== Zea mays B4FUH2 (Aspartate aminotransferase) ==

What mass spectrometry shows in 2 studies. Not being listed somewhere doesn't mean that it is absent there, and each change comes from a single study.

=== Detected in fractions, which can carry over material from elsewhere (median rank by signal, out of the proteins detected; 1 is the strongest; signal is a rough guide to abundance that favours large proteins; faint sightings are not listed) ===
• root apoplast, apoplastic fluid: no. 180 of 1200 (1 study)
• leaf, depleted of abundant proteins: no. 400 of 2100 (1 study)

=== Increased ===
• RuBisCO-depleted leaf extracts of maize inbred B73; drought (10 days) vs well-watered, in inbred B73: 2.5× (n=3)